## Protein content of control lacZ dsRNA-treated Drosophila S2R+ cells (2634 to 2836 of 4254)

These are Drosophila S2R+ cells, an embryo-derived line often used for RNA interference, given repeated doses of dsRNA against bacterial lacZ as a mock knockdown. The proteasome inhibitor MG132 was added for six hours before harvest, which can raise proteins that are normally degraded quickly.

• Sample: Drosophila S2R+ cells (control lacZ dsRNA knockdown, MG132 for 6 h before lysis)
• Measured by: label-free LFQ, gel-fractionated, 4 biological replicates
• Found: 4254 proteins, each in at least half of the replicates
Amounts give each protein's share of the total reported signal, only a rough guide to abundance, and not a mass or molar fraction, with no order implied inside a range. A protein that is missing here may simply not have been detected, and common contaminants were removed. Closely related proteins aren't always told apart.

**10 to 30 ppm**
ABCB7, isoform B (ABCB7); FI19811p1 (anon-69Ag); Aps, isoform A (Aps); Electrogenic aspartate/glutamate antiporter Aralar, mitochondrial (Aralar); Arfaptin (Arfip); Probable histone-arginine methyltransferase CARMER (Art4); ATP-dependent RNA helicase DHX33 (ath); Antimeros, isoform A (atms); Very long chain fatty acid elongase 6 (Baldspot); ATP synthase F1 subunit epsilon (BcDNA:RE33866); RE44624p (BcDNA:RE44624); Sodium-dependent transporter bedraggled (bdg); Borealin (borr); Uncharacterized protein (CG10011); Terminal ADP-ribose protein glycohydrolase 2, isoform C (CG10517); Protein zer-1 homolog (CG12084); CG1227, isoform A (CG1227); Protein AAR2 homolog (CG12320); U3 small nucleolar ribonucleoprotein protein MPP10 (CG13097); Neprilysin-like 20 (CG14527); WD repeat-containing protein 55 homolog (CG14722); Uncharacterized protein, isoform D (CG15118); Uncharacterized protein, isoform A (CG15891); CG1620, isoform A (CG1620).
RE10350p (CG16917); Uncharacterized protein, isoform A (CG17233); Uncharacterized protein, isoform D (CG17883); Nucleoporin NUP42 (CG18789); CG1885, isoform A (CG1885); CG1965, isoform A (CG1965); Glutathione-specific gamma-glutamylcyclotransferase (CG2540); Sugarlethal, isoform B (CG2649); Receptor expression-enhancing protein (CG30190); tRNA pseudouridine synthase (CG3045); CG3645, isoform A (CG3645-RB); CG4612, isoform A (CG4612); Methionine aminopeptidase 1 (CG5188); CG5514, isoform A (CG5514-RA); CG5618, isoform A (CG5618); CG6005, isoform A (CG6005); CG6406, isoform A (CG6406); CG6511, isoform A (CG6511); CG6769, isoform A (CG6769); LD35981p (cg6961); ATP-dependent RNA helicase DDX54 (CG6994); CG7408, isoform B (CG7408); CG7668, isoform A (CG7668-RA); CG8239, isoform A (CG8239).
Mannose-6-phosphate isomerase (CG8417); CG8478, isoform B (CG8478); CG8726, isoform A (CG8726-RB); UBX domain-containing protein 7 (CG8892-RB); CG8950, isoform A (CG8950); CG9044, isoform B (CG9044); Metaxin-1 homolog (CG9393); CG9922, isoform A (CG9922); Chromodomain-helicase-DNA-binding protein 3 (Chd3); Cyclin-dependent kinases regulatory subunit (Cks30A); Claspin (Claspin); Cytochrome c oxidase subunit 4, isoform A (CoIV); Congested-like trachea protein (colt); 2-methoxy-6-polyprenyl-1,4-benzoquinol methylase, mitochondrial (Coq5); dihydropyrimidinase (CRMP); Crooked legs, isoform F (crol); Cystinosin (Ctns); Circadian trip, isoform M (ctrip); G2/mitotic-specific cyclin-B (CycB); Decapping protein 1, isoform A (Dcp1); Derlin (Der-2); Embryonic polarity protein dorsal (dl); LD07883p (Dmel\CG10375); GH24315p (Dmel\CG11309).
WD repeat-containing protein 89 (Dmel\CG12134); GEO07195p1 (Dmel\CG13117); RE68036p (Dmel\CG14615); RE68649p (Dmel\CG14966); LD24839p (Dmel\CG15141); IP09724p (Dmel\CG15877); LD46404p (Dmel\CG16753); LP10161p (Dmel\CG17068); GH03795p (Dmel\CG18178); Mitochondrial 2-oxoglutarate/malate carrier protein (Dmel\CG1907); LD19544p (Dmel\CG2608); GM01152p (Dmel\CG3040); AT30094p (Dmel\CG31717); FI19011p1 (Dmel\CG32638); RRM domain-containing protein (Dmel\CG3335); LP10490p (Dmel\CG33523); GM12693p (Dmel\CG44242); GH10002p (Dmel\CG6013); GTPase Era, mitochondrial (Dmel\CG7488); FI07229p (Dmel\CG7889); Cytokine receptor (dome); 2-(3-amino-3-carboxypropyl)histidine synthase subunit 1 (Dph1); Supporter of activation of yellow protein (e(y)3); F-box-like/WD repeat-containing protein ebi (ebi).
Endophilin-A (EndoA); Focal adhesion kinase, isoform F (Fak); Uncharacterized protein (FBgn 32517); Frataxin homolog, mitochondrial (fh); Unc-112-related protein (Fit1); FLASH ortholog, isoform A (FLASH); GH11113p (Galk); GILT-like protein 1 (GILT1); Glucosamine-6-phosphate deaminase (Gnpda); SD21168p (Gns); G protein-coupled receptor kinase 1 (Gprk1); Helicase (Hlc); Heat shock protein 27 (Hsp27); Hydroxylysine kinase (Hykk); Iron-sulfur cluster assembly enzyme IscU (IscU); Protein jagunal (jagn); CG5537, isoform A (kri); LD05287p (l(3)mbt); DNA ligase (lig3); Alpha-mannosidase (LM408); CDK7/cyclin H assembly factor MAT1 (Mat1); Mediator of RNA polymerase II transcription subunit 20 (MED20); Mediator of RNA polymerase II transcription subunit 25 (MED25); Mediator of RNA polymerase II transcription subunit 8 (MED8).
Microsomal glutathione S-transferase-like, isoform A (Mgstl); Trafficking kinesin-binding protein milt (milt); Ubiquitin carboxyl-terminal hydrolase MINDY-3 homolog (mindy3); Protein lin-54 homolog (mip120); Modifier of mdg4 (mod(mdg4)); NuA4 complex subunit EAF3 homolog (MRG15); DnaJ-related co-chaperone MRJ (mrj); Small ribosomal subunit protein bS16m (mRpS16); Small ribosomal subunit protein mS29 (mRpS29); Small ribosomal subunit protein bS6m (mRpS6); Transcription termination factor, mitochondrial (mTTF); Mutagen-sensitive 101 (mus101); CG7192, isoform A (Mvb12); Integrin beta-PS (mys); Glutamine-dependent NAD(+) synthetase (Nadsyn); NAD(P)H-hydrate epimerase (Naxe); NADH dehydrogenase [ubiquinone] iron-sulfur protein 4, mitochondrial (ND-18); Negative elongation factor A (Nelf-A); Neosin, isoform A (Neos); Large subunit GTPase 1 homolog (Ns3); 28S rRNA (cytosine-C(5))-methyltransferase (Nsun5); Alpha N-terminal protein methyltransferase 1 (Ntmt); LD40262p (p190); FI23202p1 (pbl).
PCI domain-containing protein 2 homolog (PCID2); Pyridoxal kinase (Pdxk); N-acetylgalactosaminyltransferase 6 (Pgant6); Pollux, isoform F (plx); FI07206p (PNKP); polyribonucleotide nucleotidyltransferase (PNPase); DNA-directed RNA polymerases I and III subunit RPAC2 (Polr1D); GM15303p (Polr1G); DNA-directed RNA polymerase II subunit RPB9 (Polr2I); Protein partner of snf, isoform A (pps); Precursor RNA processing 3, isoform A (Prp3); Pre-mRNA-splicing factor 38 (Prp38); DNA replication complex GINS protein PSF1 (Psf1); Quaking related 54B, isoform A (qkr54B); LD21953p (Rab35); GH04846p (RagA-B); Decapping and exoribonuclease protein Rai1 (Rai1); Cytoplasmic phosphatidylinositol transfer protein 1 (rdgBbeta); GTP-binding protein Rheb homolog (Rheb); Rho GTPase activating protein at 19D, isoform B (RhoGAP19D); RINT1-like protein (Rint1); RluA-2, isoform C (RluA-2); IP16805p (RpL7-like); Exosome complex component RRP45 (Rrp45).
NAD(P)H oxidoreductase RTN4IP1, mitochondrial (Rtn4ip1); Branchpoint-bridging protein (SF1); N-sulfoglucosamine sulfohydrolase (Sgsh); E3 ubiquitin-protein ligase HRD1 (sip3); EG:115C2.4 protein (skpA); DNA replication complex GINS protein SLD5 (Sld5); Protein son of sevenless (Sos); GH10162p (Sou); Sepiapterin reductase (Sptr); Myosin regulatory light chain sqh (sqh); Protein sarah (sra); Protein suppressor of sable (su(sable)); Polycomb protein Su(z)12 (Su(z)12); Syntaxin-18 (Syx18); TATA box-binding protein-associated factor RNA polymerase I subunit B (TAF1B); Transcription initiation factor TFIID subunit 6 (Taf6); Testin ortholog (Tes); FI07663p (tex); LD40493p (TFAM); General transcription factor IIH subunit 1 (Tfb1); General transcription factor IIE subunit 1 (TfIIEalpha); Trafficking protein particle complex subunit 5 (Trs31); TRPL translocation defect protein 14 (Ttd14); Protein tramtrack, beta isoform (ttk).
Vesicle transport protein USE1 (Use1); Ubiquitin carboxyl-terminal hydrolase (Usp20-33); Protein vav (Vav); Protein valois (vls); Vacuolar protein sorting-associated protein 16 homolog (Vps16A); Vacuolar protein sorting 33B (Vps33B); Vacuolar protein-sorting-associated protein 36 (Vps36); Vacuolar protein sorting-associated protein 39 homolog (Vps39); Wbp2 ortholog, isoform F (Wbp2); Protein wntless (wls); DNA repair protein complementing XP-C cells homolog (Xpc).